== Drosophila melanogaster FoxK (Forkhead box K, isoform N) ==

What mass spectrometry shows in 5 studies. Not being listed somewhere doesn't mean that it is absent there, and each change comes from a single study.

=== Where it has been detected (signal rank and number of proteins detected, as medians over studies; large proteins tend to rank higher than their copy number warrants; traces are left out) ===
* head | #2900 of 5100 (2 studies, 2600 to 3200)
* prepupa | #4500 of 6900 (1 study)

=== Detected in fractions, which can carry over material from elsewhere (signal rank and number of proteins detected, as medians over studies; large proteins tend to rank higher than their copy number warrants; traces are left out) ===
* Kc167 cells, nucleus | #690 of 3600 (1 study)

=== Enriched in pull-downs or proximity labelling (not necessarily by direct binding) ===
* nuclear extracts of Drosophila S2 cells; hangover-FLAG anti-FLAG IP vs untagged control anti-FLAG IP: 8.6x (n=3)
* nuclear extracts of Drosophila S2 cells; hangover-GFP anti-GFP IP vs untagged control anti-GFP IP: 41x (n=3)